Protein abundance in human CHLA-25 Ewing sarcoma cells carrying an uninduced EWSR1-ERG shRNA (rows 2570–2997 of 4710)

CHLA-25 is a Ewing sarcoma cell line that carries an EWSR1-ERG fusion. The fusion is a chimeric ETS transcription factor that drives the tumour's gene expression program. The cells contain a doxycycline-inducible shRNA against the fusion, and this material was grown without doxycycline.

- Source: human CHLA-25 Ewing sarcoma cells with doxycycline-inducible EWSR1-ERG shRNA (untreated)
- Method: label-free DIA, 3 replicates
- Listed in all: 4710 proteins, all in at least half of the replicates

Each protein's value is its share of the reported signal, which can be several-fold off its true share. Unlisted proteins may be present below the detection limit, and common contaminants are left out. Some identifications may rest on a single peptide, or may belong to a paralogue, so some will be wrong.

2570. CWC27, Spliceosome-associated protein CWC27 homolog — 29 ppm
2571. PUS1, Pseudouridylate synthase 1 homolog — 29 ppm
2572. MRPL13, Large ribosomal subunit protein uL13m — 29 ppm
2573. SLC4A2, Anion exchange protein 2 — 29 ppm
2574. DHX34, Probable ATP-dependent RNA helicase DHX34 — 29 ppm
2575. MRPS27, Small ribosomal subunit protein mS27 — 29 ppm
2576. ERBIN, Erbin — 29 ppm
2577. SNRPC, U1 small nuclear ribonucleoprotein C — 29 ppm
2578. SIGMAR1, Sigma non-opioid intracellular receptor 1 — 29 ppm
2579. HSDL1, Inactive hydroxysteroid dehydrogenase-like protein 1 — 29 ppm
2580. ARFGEF2, Brefeldin A-inhibited guanine nucleotide-exchange protein 2 — 28 ppm
2581. AP1S2, AP-1 complex subunit sigma-2 — 28 ppm
2582. CMBL, Carboxymethylenebutenolidase homolog — 28 ppm
2583. DDX52, Probable ATP-dependent RNA helicase DDX52 — 28 ppm
2584. PTTG1IP, Pituitary tumor-transforming gene 1 protein-interacting protein — 28 ppm
2585. LPP, Lipoma-preferred partner — 28 ppm
2586. PIK3R4, Phosphoinositide 3-kinase regulatory subunit 4 — 28 ppm
2587. HEXA, Beta-hexosaminidase subunit alpha — 28 ppm
2588. GOLGA5, Golgin subfamily A member 5 — 28 ppm
2589. H1-0, Histone H1.0 — 28 ppm
2590. ZNF428, Zinc finger protein 428 — 28 ppm
2591. RAB11B, Ras-related protein Rab-11B — 28 ppm
2592. CLEC3B, Tetranectin — 28 ppm
2593. NOC3L, Nucleolar complex protein 3 homolog — 28 ppm
2594. DIABLO, Diablo IAP-binding mitochondrial protein — 28 ppm
2595. METTL16, RNA N(6)-adenosine-methyltransferase METTL16 — 28 ppm
2596. HMOX1, Heme oxygenase 1 — 28 ppm
2597. SMAP2, Stromal membrane-associated protein 2 — 28 ppm
2598. CYB5A, Cytochrome b5 — 28 ppm
2599. DNAJC8, DnaJ homolog subfamily C member 8 — 28 ppm
2600. TTC14, Tetratricopeptide repeat protein 14 — 28 ppm
2601. CAP2, Adenylyl cyclase-associated protein 2 — 28 ppm
2602. FNDC3A, Fibronectin type-III domain-containing protein 3A — 28 ppm
2603. THY1, Thy-1 membrane glycoprotein — 28 ppm
2604. CDK9, Cyclin-dependent kinase 9 — 28 ppm
2605. ATP5MK, ATP synthase F(0) complex subunit k, mitochondrial — 28 ppm
2606. ZFYVE1, Zinc finger FYVE domain-containing protein 1 — 28 ppm
2607. PYGM, Glycogen phosphorylase, muscle form — 28 ppm
2608. PDK4, [Pyruvate dehydrogenase (acetyl-transferring)] kinase isozyme 4, mitochondrial — 28 ppm
2609. GPSM1, G-protein-signaling modulator 1 — 28 ppm
2610. SCN7A, Sodium channel protein type 7 subunit alpha — 28 ppm
2611. DUOX1, Dual oxidase 1 — 28 ppm
2612. PPIG, Peptidyl-prolyl cis-trans isomerase G — 28 ppm
2613. TAF5, Transcription initiation factor TFIID subunit 5 — 28 ppm
2614. GTF2B, Transcription initiation factor IIB — 28 ppm
2615. MTPN, Myotrophin — 28 ppm
2616. KIFBP, KIF-binding protein — 28 ppm
2617. MRPL17, Large ribosomal subunit protein bL17m — 28 ppm
2618. GCFC2, Intron Large complex component GCFC2 — 27 ppm
2619. GLUL, Glutamine synthetase — 27 ppm
2620. MORC3, MORC family CW-type zinc finger protein 3 — 27 ppm
2621. ACSL1, Long-chain-fatty-acid--CoA ligase 1 — 27 ppm
2622. OSTC, Oligosaccharyltransferase complex subunit OSTC — 27 ppm
2623. CHMP2A, Charged multivesicular body protein 2a — 27 ppm
2624. CFLAR, CASP8 and FADD-like apoptosis regulator — 27 ppm
2625. SYNGR1, Synaptogyrin-1 — 27 ppm
2626. CLGN, Calmegin — 27 ppm
2627. YTHDC1, YTH domain-containing protein 1 — 27 ppm
2628. MRPL38, Large ribosomal subunit protein mL38 — 27 ppm
2629. CNBP, CCHC-type zinc finger nucleic acid binding protein — 27 ppm
2630. MRPS28, Small ribosomal subunit protein bS1m — 27 ppm
2631. TBC1D4, TBC1 domain family member 4 — 27 ppm
2632. MAPK14, Mitogen-activated protein kinase 14 — 27 ppm
2633. PTRH2, Peptidyl-tRNA hydrolase 2, mitochondrial — 27 ppm
2634. RFC1, Replication factor C subunit 1 — 27 ppm
2635. ATP2B1, Plasma membrane calcium-transporting ATPase 1 — 27 ppm
2636. TSC2, Tuberin — 27 ppm
2637. METTL13, eEF1A lysine and N-terminal methyltransferase — 27 ppm
2638. TMCO1, Calcium load-activated calcium channel — 27 ppm
2639. CTR9, RNA polymerase-associated protein CTR9 homolog — 27 ppm
2640. STRN4, Striatin-4 — 27 ppm
2641. RB1, Retinoblastoma-associated protein — 27 ppm
2642. INTS3, Integrator complex subunit 3 — 27 ppm
2643. WDR26, WD repeat-containing protein 26 — 27 ppm
2644. GTSE1, G2 and S phase-expressed protein 1 — 27 ppm
2645. CCDC80, Coiled-coil domain-containing protein 80 — 27 ppm
2646. GNAI1, Guanine nucleotide-binding protein G(i) subunit alpha-1 — 27 ppm
2647. ERI3, ERI1 exoribonuclease 3 — 27 ppm
2648. NHERF1, Na(+)/H(+) exchange regulatory cofactor NHE-RF1 — 27 ppm
2649. NT5DC2, 5'-nucleotidase domain-containing protein 2 — 27 ppm
2650. ADPGK, ADP-dependent glucokinase — 27 ppm
2651. ESCO1, N-acetyltransferase ESCO1 — 26 ppm
2652. IFT88, Intraflagellar transport protein 88 homolog — 26 ppm
2653. SCML2, Sex comb on midleg-like protein 2 — 26 ppm
2654. WASHC4, WASH complex subunit 4 — 26 ppm
2655. LAMA2, Laminin subunit alpha-2 — 26 ppm
2656. GOLGA2, Golgin subfamily A member 2 — 26 ppm
2657. PHF14, PHD finger protein 14 — 26 ppm
2658. YLPM1, YLP motif-containing protein 1 — 26 ppm
2659. GPD2, Glycerol-3-phosphate dehydrogenase, mitochondrial — 26 ppm
2660. IPO8, Importin-8 — 26 ppm
2661. GMFB, Glia maturation factor beta — 26 ppm
2662. IPO11, Importin-11 — 26 ppm
2663. CNOT9, CCR4-NOT transcription complex subunit 9 — 26 ppm
2664. ABI1, Abl interactor 1 — 26 ppm
2665. CKM, Creatine kinase M-type — 26 ppm
2666. NELFE, Negative elongation factor E — 26 ppm
2667. MTX1, Metaxin-1 — 26 ppm
2668. PYCR2, Pyrroline-5-carboxylate reductase 2 — 26 ppm
2669. ARL1, ADP-ribosylation factor-like protein 1 — 26 ppm
2670. MRPS16, Small ribosomal subunit protein bS16m — 26 ppm
2671. HLA-G, HLA class I histocompatibility antigen, alpha chain G — 26 ppm
2672. EXOC3, Exocyst complex component 3 — 26 ppm
2673. SOD2, Superoxide dismutase [Mn], mitochondrial — 26 ppm
2674. RBM22, Pre-mRNA-splicing factor RBM22 — 26 ppm
2675. MSTO1, Protein misato homolog 1 — 26 ppm
2676. HEATR3, HEAT repeat-containing protein 3 — 26 ppm
2677. MMAB, Corrinoid adenosyltransferase MMAB — 26 ppm
2678. SUFU, Suppressor of fused homolog — 26 ppm
2679. AAK1, AP2-associated protein kinase 1 — 26 ppm
2680. CAV2, Caveolin-2 — 25 ppm
2681. TMEM87A, Transmembrane protein 87A — 25 ppm
2682. EIF3C, Eukaryotic translation initiation factor 3 subunit C — 25 ppm
2683. SARM1, NAD(+) hydrolase SARM1 — 25 ppm
2684. IRF2BP1, Interferon regulatory factor 2-binding protein 1 — 25 ppm
2685. LONP2, Lon protease homolog 2, peroxisomal — 25 ppm
2686. DCK, Deoxycytidine kinase — 25 ppm
2687. CRYBG1, Beta/gamma crystallin domain-containing protein 1 — 25 ppm
2688. HSPA13, Heat shock 70 kDa protein 13 — 25 ppm
2689. VHL, von Hippel-Lindau disease tumor suppressor — 25 ppm
2690. PMM2, Phosphomannomutase 2 — 25 ppm
2691. EXOC6, Exocyst complex component 6 — 25 ppm
2692. GSK3B, Glycogen synthase kinase-3 beta — 25 ppm
2693. TBC1D24, TBC1 domain family member 24 — 25 ppm
2694. IRF6, Interferon regulatory factor 6 — 25 ppm
2695. DERL2, Derlin-2 — 25 ppm
2696. TFIP11, Tuftelin-interacting protein 11 — 25 ppm
2697. SPCS3, Signal peptidase complex subunit 3 — 25 ppm
2698. CRLF3, Cytokine receptor-like factor 3 — 25 ppm
2699. MRPL9, Large ribosomal subunit protein bL9m — 25 ppm
2700. BCL2L13, Bcl-2-like protein 13 — 25 ppm
2701. PALB2, Partner and localizer of BRCA2 — 25 ppm
2702. HECTD3, E3 ubiquitin-protein ligase HECTD3 — 25 ppm
2703. CTBP2, C-terminal-binding protein 2 — 25 ppm
2704. RPE65, Retinoid isomerohydrolase — 25 ppm
2705. SPPL2A, Signal peptide peptidase-like 2A — 25 ppm
2706. DES, Desmin — 25 ppm
2707. GIPC1, PDZ domain-containing protein GIPC1 — 25 ppm
2708. ROCK2, Rho-associated protein kinase 2 — 25 ppm
2709. STX6, Syntaxin-6 — 25 ppm
2710. MRPL3, Large ribosomal subunit protein uL3m — 24 ppm
2711. REPS1, RalBP1-associated Eps domain-containing protein 1 — 24 ppm
2712. FXR2, RNA-binding protein FXR2 — 24 ppm
2713. ARHGAP31, Rho GTPase-activating protein 31 — 24 ppm
2714. DBT, Lipoamide acyltransferase component of branched-chain alpha-keto acid dehydrogenase complex, mitochondrial — 24 ppm
2715. UBE2S, Ubiquitin-conjugating enzyme E2 S — 24 ppm
2716. ACAD11, Acyl-CoA dehydrogenase family member 11 — 24 ppm
2717. EFHD1, EF-hand domain-containing protein D1 — 24 ppm
2718. PEX5, Peroxisomal targeting signal 1 receptor — 24 ppm
2719. DNAH9, Dynein axonemal heavy chain 9 — 24 ppm
2720. ACADSB, Short/branched chain specific acyl-CoA dehydrogenase, mitochondrial — 24 ppm
2721. IRAG1, Inositol 1,4,5-triphosphate receptor associated 1 — 24 ppm
2722. MYO5A, Unconventional myosin-Va — 24 ppm
2723. BRCC3, Lys-63-specific deubiquitinase BRCC36 — 24 ppm
2724. NDUFV2, NADH dehydrogenase [ubiquinone] flavoprotein 2, mitochondrial — 24 ppm
2725. STXBP3, Syntaxin-binding protein 3 — 24 ppm
2726. ATP5F1D, ATP synthase F(1) complex subunit delta, mitochondrial — 24 ppm
2727. NSA2, Ribosome biogenesis protein NSA2 homolog — 24 ppm
2728. PDYN, Proenkephalin-B — 24 ppm
2729. APOO, MICOS complex subunit MIC26 — 24 ppm
2730. NGDN, Neuroguidin — 24 ppm
2731. RBM34, RNA-binding protein 34 — 24 ppm
2732. NDUFA4, Cytochrome c oxidase subunit NDUFA4 — 24 ppm
2733. RPS29, Small ribosomal subunit protein uS14 — 24 ppm
2734. JMJD6, Bifunctional arginine demethylase and lysyl-hydroxylase JMJD6 — 24 ppm
2735. SPG21, Maspardin — 24 ppm
2736. NEFH, Neurofilament heavy polypeptide — 24 ppm
2737. PPP1R14B, Protein phosphatase 1 regulatory subunit 14B — 24 ppm
2738. LCMT1, Leucine carboxyl methyltransferase 1 — 24 ppm
2739. MRPS31, Small ribosomal subunit protein mS31 — 24 ppm
2740. ATP6V1F, V-type proton ATPase subunit F — 24 ppm
2741. NAGA, Alpha-N-acetylgalactosaminidase — 24 ppm
2742. IRGQ, Immunity-related GTPase family Q protein — 24 ppm
2743. PLEKHG3, Pleckstrin homology domain-containing family G member 3 — 24 ppm
2744. PIK3CD, Phosphatidylinositol 4,5-bisphosphate 3-kinase catalytic subunit delta isoform — 24 ppm
2745. CENPK, Centromere protein K — 24 ppm
2746. IKBKB, Inhibitor of nuclear factor kappa-B kinase subunit beta — 24 ppm
2747. ARHGAP30, Rho GTPase-activating protein 30 — 24 ppm
2748. THOC5, THO complex subunit 5 — 24 ppm
2749. AGK, Acylglycerol kinase, mitochondrial — 24 ppm
2750. UBE2Z, Ubiquitin-conjugating enzyme E2 Z — 24 ppm
2751. UBR7, Putative E3 ubiquitin-protein ligase UBR7 — 24 ppm
2752. PSME4, Proteasome activator complex subunit 4 — 24 ppm
2753. CCDC158, Coiled-coil domain-containing protein 158 — 24 ppm
2754. AFG2B, ATPase family gene 2 protein homolog B — 24 ppm
2755. UBLCP1, Ubiquitin-like domain-containing CTD phosphatase 1 — 24 ppm
2756. ABHD14B, Putative protein-lysine deacylase ABHD14B — 24 ppm
2757. BNIP1, Vesicle transport protein SEC20 — 23 ppm
2758. LEMD3, Inner nuclear membrane protein Man1 — 23 ppm
2759. ARL8B, ADP-ribosylation factor-like protein 8B — 23 ppm
2760. CNN3, Calponin-3 — 23 ppm
2761. LRRFIP1, Leucine-rich repeat flightless-interacting protein 1 — 23 ppm
2762. TMEM97, Sigma intracellular receptor 2 — 23 ppm
2763. SAFB2, Scaffold attachment factor B2 — 23 ppm
2764. PWP2, Periodic tryptophan protein 2 homolog — 23 ppm
2765. RBM28, RNA-binding protein 28 — 23 ppm
2766. HEXB, Beta-hexosaminidase subunit beta — 23 ppm
2767. PUM3, Pumilio homolog 3 — 23 ppm
2768. IDH3G, Isocitrate dehydrogenase [NAD] subunit gamma, mitochondrial — 23 ppm
2769. BABAM1, BRISC and BRCA1-A complex member 1 — 23 ppm
2770. RER1, Protein RER1 — 23 ppm
2771. GLDC, Glycine dehydrogenase (decarboxylating), mitochondrial — 23 ppm
2772. DLC1, Rho GTPase-activating protein 7 — 23 ppm
2773. RPRD1A, Regulation of nuclear pre-mRNA domain-containing protein 1A — 23 ppm
2774. ANKRD11, Ankyrin repeat domain-containing protein 11 — 23 ppm
2775. MAP7D1, MAP7 domain-containing protein 1 — 23 ppm
2776. RNF114, E3 ubiquitin-protein ligase RNF114 — 23 ppm
2777. MMRN2, Multimerin-2 — 23 ppm
2778. ATP2A3, Sarcoplasmic/endoplasmic reticulum calcium ATPase 3 — 23 ppm
2779. NADK2, NAD kinase 2, mitochondrial — 23 ppm
2780. MAN1A2, Mannosyl-oligosaccharide 1,2-alpha-mannosidase IB — 23 ppm
2781. CDC23, Cell division cycle protein 23 homolog — 23 ppm
2782. KDM3B, Lysine-specific demethylase 3B — 23 ppm
2783. POLR1C, DNA-directed RNA polymerases I and III subunit RPAC1 — 23 ppm
2784. NIBAN1, Protein Niban 1 — 23 ppm
2785. FRYL, Protein furry homolog-like — 23 ppm
2786. GNPDA2, Glucosamine-6-phosphate deaminase 2 — 23 ppm
2787. MRPS7, Small ribosomal subunit protein uS7m — 23 ppm
2788. NDUFB5, NADH dehydrogenase [ubiquinone] 1 beta subcomplex subunit 5, mitochondrial — 23 ppm
2789. ZMYM3, Zinc finger MYM-type protein 3 — 23 ppm
2790. POLD3, DNA polymerase delta subunit 3 — 23 ppm
2791. UBE3C, Ubiquitin-protein ligase E3C — 23 ppm
2792. NEFL, Neurofilament light polypeptide — 23 ppm
2793. MRPS18A, Large ribosomal subunit protein mL66 — 23 ppm
2794. ADAM17, Disintegrin and metalloproteinase domain-containing protein 17 — 23 ppm
2795. ATAD2, ATPase family AAA domain-containing protein 2 — 23 ppm
2796. CD276, CD276 antigen — 23 ppm
2797. SPEN, Msx2-interacting protein — 23 ppm
2798. FNBP1L, Formin-binding protein 1-like — 23 ppm
2799. NUDT9, ADP-ribose pyrophosphatase, mitochondrial — 23 ppm
2800. XPNPEP3, Xaa-Pro aminopeptidase 3 — 23 ppm
2801. PDCL3, Phosducin-like protein 3 — 23 ppm
2802. FAHD1, Oxaloacetate tautomerase FAHD1, mitochondrial — 23 ppm
2803. ERO1A, ERO1-like protein alpha — 23 ppm
2804. GLYR1, Cytokine-like nuclear factor N-PAC — 23 ppm
2805. CCDC86, Coiled-coil domain-containing protein 86 — 23 ppm
2806. NIP7, 60S ribosome subunit biogenesis protein NIP7 homolog — 23 ppm
2807. GID8, Glucose-induced degradation protein 8 homolog — 23 ppm
2808. PRKACA, cAMP-dependent protein kinase catalytic subunit alpha — 23 ppm
2809. TRRAP, Transformation/transcription domain-associated protein — 23 ppm
2810. NECTIN2, Nectin-2 — 23 ppm
2811. TMEM30A, Cell cycle control protein 50A — 23 ppm
2812. ERI1, 3'-5' exoribonuclease 1 — 22 ppm
2813. TLN2, Talin-2 — 22 ppm
2814. ZC3H7B, Zinc finger CCCH domain-containing protein 7B — 22 ppm
2815. CALD1, Caldesmon — 22 ppm
2816. VPS28, Vacuolar protein sorting-associated protein 28 homolog — 22 ppm
2817. TXNL4A, Thioredoxin-like protein 4A — 22 ppm
2818. GALNT7, N-acetylgalactosaminyltransferase 7 — 22 ppm
2819. MRPL47, Large ribosomal subunit protein uL29m — 22 ppm
2820. LZTFL1, Leucine zipper transcription factor-like protein 1 — 22 ppm
2821. UAP1L1, UDP-N-acetylhexosamine pyrophosphorylase-like protein 1 — 22 ppm
2822. KMT2C, Histone-lysine N-methyltransferase 2C — 22 ppm
2823. RPP30, Ribonuclease P protein subunit p30 — 22 ppm
2824. CFH, Complement factor H — 22 ppm
2825. SNX27, Sorting nexin-27 — 22 ppm
2826. UBE2D3, Ubiquitin-conjugating enzyme E2 D3 — 22 ppm
2827. SBF1, Myotubularin-related protein 5 — 22 ppm
2828. ESF1, ESF1 homolog — 22 ppm
2829. SORL1, Sortilin-related receptor — 22 ppm
2830. CDC37L1, Hsp90 co-chaperone Cdc37-like 1 — 22 ppm
2831. PCSK6, Proprotein convertase subtilisin/kexin type 6 — 22 ppm
2832. YTHDC2, 3'-5' RNA helicase YTHDC2 — 22 ppm
2833. GGPS1, Geranylgeranyl pyrophosphate synthase — 22 ppm
2834. BTK, Tyrosine-protein kinase BTK — 22 ppm
2835. RABAC1, Prenylated Rab acceptor protein 1 — 22 ppm
2836. HAL, Histidine ammonia-lyase — 22 ppm
2837. OXNAD1, Oxidoreductase NAD-binding domain-containing protein 1 — 22 ppm
2838. DYNLRB1, Dynein light chain roadblock-type 1 — 22 ppm
2839. RALA, Ras-related protein Ral-A — 22 ppm
2840. PYCR1, Pyrroline-5-carboxylate reductase 1, mitochondrial — 22 ppm
2841. SPATS2, Spermatogenesis-associated serine-rich protein 2 — 22 ppm
2842. EIF2AK4, eIF-2-alpha kinase GCN2 — 22 ppm
2843. ARHGEF17, Rho guanine nucleotide exchange factor 17 — 22 ppm
2844. MYOF, Myoferlin — 22 ppm
2845. MIA2, Melanoma inhibitory activity protein 2 — 22 ppm
2846. SEPTIN3, Neuronal-specific septin-3 — 22 ppm
2847. FAM50A, Protein FAM50A — 22 ppm
2848. SEC24A, Protein transport protein Sec24A — 22 ppm
2849. ANAPC7, Anaphase-promoting complex subunit 7 — 22 ppm
2850. PDPR, Pyruvate dehydrogenase phosphatase regulatory subunit, mitochondrial — 22 ppm
2851. ALG1, Chitobiosyldiphosphodolichol beta-mannosyltransferase — 22 ppm
2852. PNPLA6, Patatin-like phospholipase domain-containing protein 6 — 22 ppm
2853. DNTTIP2, Deoxynucleotidyltransferase terminal-interacting protein 2 — 22 ppm
2854. DHPS, Deoxyhypusine synthase — 22 ppm
2855. GCDH, Glutaryl-CoA dehydrogenase, mitochondrial — 22 ppm
2856. TBL2, Transducin beta-like protein 2 — 21 ppm
2857. NUP37, Nucleoporin Nup37 — 21 ppm
2858. ATG4B, Cysteine protease ATG4B — 21 ppm
2859. ZNF385A, Zinc finger protein 385A — 21 ppm
2860. PDCD5, Programmed cell death protein 5 — 21 ppm
2861. SDF4, 45 kDa calcium-binding protein — 21 ppm
2862. NIBAN2, Protein Niban 2 — 21 ppm
2863. IFITM3, Interferon-induced transmembrane protein 3 — 21 ppm
2864. NDUFA6, NADH dehydrogenase [ubiquinone] 1 alpha subcomplex subunit 6 — 21 ppm
2865. SYNJ2BP, Synaptojanin-2-binding protein — 21 ppm
2866. NUP210, Nuclear pore membrane glycoprotein 210 — 21 ppm
2867. SPR, Sepiapterin reductase — 21 ppm
2868. PHC2, Polyhomeotic-like protein 2 — 21 ppm
2869. VIL1, Villin-1 — 21 ppm
2870. SPCS1, Signal peptidase complex subunit 1 — 21 ppm
2871. PFDN6, Prefoldin subunit 6 — 21 ppm
2872. UBE2R2, Ubiquitin-conjugating enzyme E2 R2 — 21 ppm
2873. COX6C, Cytochrome c oxidase subunit 6C — 21 ppm
2874. GSK3A, Glycogen synthase kinase-3 alpha — 21 ppm
2875. BLVRA, Biliverdin reductase A — 21 ppm
2876. ARPC1B, Actin-related protein 2/3 complex subunit 1B — 21 ppm
2877. IGF2BP2, Insulin-like growth factor 2 mRNA-binding protein 2 — 21 ppm
2878. TMEM63A, Mechanosensitive cation channel TMEM63A — 21 ppm
2879. UPF3B, Regulator of nonsense transcripts 3B — 21 ppm
2880. SLC7A11, Cystine/glutamate transporter — 21 ppm
2881. GGA1, ADP-ribosylation factor-binding protein GGA1 — 21 ppm
2882. RAB12, Ras-related protein Rab-12 — 21 ppm
2883. RMDN1, Regulator of microtubule dynamics protein 1 — 21 ppm
2884. L1RE1, LINE-1 retrotransposable element ORF1 protein — 21 ppm
2885. DICER1, Endoribonuclease Dicer — 21 ppm
2886. TRERF1, Transcriptional-regulating factor 1 — 21 ppm
2887. LIN7A, Protein lin-7 homolog A — 21 ppm
2888. NPC2, NPC intracellular cholesterol transporter 2 — 21 ppm
2889. NUBP2, Cytosolic Fe-S cluster assembly factor NUBP2 — 21 ppm
2890. NUP88, Nuclear pore complex protein Nup88 — 21 ppm
2891. TMEM168, Transmembrane protein 168 — 21 ppm
2892. CDIPT, CDP-diacylglycerol--inositol 3-phosphatidyltransferase — 21 ppm
2893. TMED7, Transmembrane emp24 domain-containing protein 7 — 21 ppm
2894. STX8, Syntaxin-8 — 21 ppm
2895. PRPSAP1, Phosphoribosyl pyrophosphate synthase-associated protein 1 — 21 ppm
2896. RBM42, RNA-binding protein 42 — 21 ppm
2897. GSDMD, Gasdermin-D — 20 ppm
2898. LARS2, Leucine--tRNA ligase, mitochondrial — 20 ppm
2899. DDX28, Probable ATP-dependent RNA helicase DDX28 — 20 ppm
2900. MAGED1, Melanoma-associated antigen D1 — 20 ppm
2901. VPS52, Vacuolar protein sorting-associated protein 52 homolog — 20 ppm
2902. ADGRG2, Adhesion G-protein coupled receptor G2 — 20 ppm
2903. SERPINE1, Plasminogen activator inhibitor 1 — 20 ppm
2904. ARL6IP5, PRA1 family protein 3 — 20 ppm
2905. TMED4, Transmembrane emp24 domain-containing protein 4 — 20 ppm
2906. MGA, MAX gene-associated protein — 20 ppm
2907. PREB, Guanine nucleotide-exchange factor SEC12 — 20 ppm
2908. QRICH1, Transcriptional regulator QRICH1 — 20 ppm
2909. ARID2, AT-rich interactive domain-containing protein 2 — 20 ppm
2910. CHMP7, Charged multivesicular body protein 7 — 20 ppm
2911. MRRF, Ribosome-recycling factor, mitochondrial — 20 ppm
2912. HECTD1, E3 ubiquitin-protein ligase HECTD1 — 20 ppm
2913. ZC3HC1, Zinc finger C3HC-type protein 1 — 20 ppm
2914. PAXBP1, PAX3- and PAX7-binding protein 1 — 20 ppm
2915. KIF4A, Chromosome-associated kinesin KIF4A — 20 ppm
2916. VPS45, Vacuolar protein sorting-associated protein 45 — 20 ppm
2917. PADI2, Protein-arginine deiminase type-2 — 20 ppm
2918. SLC27A4, Long-chain fatty acid transport protein 4 — 20 ppm
2919. PRKAG1, 5'-AMP-activated protein kinase subunit gamma-1 — 20 ppm
2920. RBM12B, RNA-binding protein 12B — 20 ppm
2921. TRMT1L, tRNA (guanine(27)-N(2))-dimethyltransferase — 20 ppm
2922. SAMD9L, Sterile alpha motif domain-containing protein 9-like — 20 ppm
2923. NTMT1, N-terminal Xaa-Pro-Lys N-methyltransferase 1 — 20 ppm
2924. LEMD2, LEM domain-containing protein 2 — 20 ppm
2925. SLTM, SAFB-like transcription modulator — 20 ppm
2926. TP53BP2, Apoptosis-stimulating of p53 protein 2 — 20 ppm
2927. KIF21A, Kinesin-like protein KIF21A — 20 ppm
2928. RPL37, Large ribosomal subunit protein eL37 — 20 ppm
2929. PLCH1, 1-phosphatidylinositol 4,5-bisphosphate phosphodiesterase eta-1 — 20 ppm
2930. GUSB, Beta-glucuronidase — 20 ppm
2931. STAU2, Double-stranded RNA-binding protein Staufen homolog 2 — 20 ppm
2932. STRIP1, Striatin-interacting protein 1 — 20 ppm
2933. REXO2, Oligoribonuclease, mitochondrial — 20 ppm
2934. CCND1, G1/S-specific cyclin-D1 — 20 ppm
2935. PIK3CB, Phosphatidylinositol 4,5-bisphosphate 3-kinase catalytic subunit beta isoform — 20 ppm
2936. AKAP17A, A-kinase anchor protein 17A — 20 ppm
2937. RALB, Ras-related protein Ral-B — 20 ppm
2938. PFKFB3, 6-phosphofructo-2-kinase/fructose-2,6-bisphosphatase 3 — 20 ppm
2939. ERC1, ELKS/Rab6-interacting/CAST family member 1 — 20 ppm
2940. SMG9, Nonsense-mediated mRNA decay factor SMG9 — 20 ppm
2941. ASS1, Argininosuccinate synthase — 20 ppm
2942. ZBTB11, Zinc finger and BTB domain-containing protein 11 — 20 ppm
2943. EXOSC1, Exosome complex component CSL4 — 20 ppm
2944. CHLSN, Protein cholesin — 19 ppm
2945. BRI3BP, BRI3-binding protein — 19 ppm
2946. EXOC6B, Exocyst complex component 6B — 19 ppm
2947. IPO13, Importin-13 — 19 ppm
2948. THBS1, Thrombospondin-1 — 19 ppm
2949. PELO, Protein pelota homolog — 19 ppm
2950. RELCH, RAB11-binding protein RELCH — 19 ppm
2951. ISY1, Pre-mRNA-splicing factor ISY1 homolog — 19 ppm
2952. MRPL22, Large ribosomal subunit protein uL22m — 19 ppm
2953. GYG2, Glycogenin-2 — 19 ppm
2954. RING1, E3 ubiquitin-protein ligase RING1 — 19 ppm
2955. MFN2, Mitofusin-2 — 19 ppm
2956. NEDD8, Ubiquitin-like protein NEDD8 — 19 ppm
2957. PEX14, Peroxisomal membrane protein PEX14 — 19 ppm
2958. NOL9, Polynucleotide 5'-hydroxyl-kinase NOL9 — 19 ppm
2959. MRPL39, Large ribosomal subunit protein mL39 — 19 ppm
2960. HIF1AN, Hypoxia-inducible factor 1-alpha inhibitor — 19 ppm
2961. PDXDC1, Pyridoxal-dependent decarboxylase domain-containing protein 1 — 19 ppm
2962. OCRL, Inositol polyphosphate 5-phosphatase OCRL — 19 ppm
2963. NARS2, Asparaginyl-tRNA synthetase — 19 ppm
2964. OSBPL9, Oxysterol-binding protein-related protein 9 — 19 ppm
2965. INTS13, Integrator complex subunit 13 — 19 ppm
2966. NEDD1, Protein NEDD1 — 19 ppm
2967. TXLNG, Gamma-taxilin — 19 ppm
2968. EMG1, Ribosomal RNA small subunit methyltransferase NEP1 — 19 ppm
2969. RAC2, Ras-related C3 botulinum toxin substrate 2 — 19 ppm
2970. MAN2B1, Lysosomal alpha-mannosidase — 19 ppm
2971. HDHD2, Haloacid dehalogenase-like hydrolase domain-containing protein 2 — 19 ppm
2972. NFIC, Nuclear factor 1 C-type — 19 ppm
2973. AGO2, Protein argonaute-2 — 19 ppm
2974. NCDN, Neurochondrin — 19 ppm
2975. TUBGCP2, Gamma-tubulin complex component 2 — 19 ppm
2976. TUBB2B, Tubulin beta-2B chain — 19 ppm
2977. EXOSC4, Exosome complex component RRP41 — 19 ppm
2978. FAM234A, Protein FAM234A — 19 ppm
2979. ACSF2, Medium-chain acyl-CoA ligase ACSF2, mitochondrial — 19 ppm
2980. UBE2E1, Ubiquitin-conjugating enzyme E2 E1 — 19 ppm
2981. TBC1D8B, TBC1 domain family member 8B — 19 ppm
2982. NEO1, Neogenin — 19 ppm
2983. MIEN1, Migration and invasion enhancer 1 — 19 ppm
2984. SAMD1, Sterile alpha motif domain-containing protein 1 — 19 ppm
2985. DPY30, Protein dpy-30 homolog — 19 ppm
2986. ITPR3, Inositol 1,4,5-trisphosphate-gated calcium channel ITPR3 — 19 ppm
2987. MAB21L4, Protein mab-21-like 4 — 19 ppm
2988. ZNF622, Cytoplasmic 60S subunit biogenesis factor ZNF622 — 19 ppm
2989. DNAJB6, DnaJ homolog subfamily B member 6 — 19 ppm
2990. KATNB1, Katanin p80 WD40 repeat-containing subunit B1 — 19 ppm
2991. ARFGEF1, Brefeldin A-inhibited guanine nucleotide-exchange protein 1 — 19 ppm
2992. PLS1, Plastin-1 — 19 ppm
2993. NEK7, Serine/threonine-protein kinase Nek7 — 19 ppm
2994. C11orf68, UPF0696 protein C11orf68 — 19 ppm
2995. COG7, Conserved oligomeric Golgi complex subunit 7 — 18 ppm
2996. TPBG, Trophoblast glycoprotein — 18 ppm
2997. CWC15, Spliceosome-associated protein CWC15 homolog — 18 ppm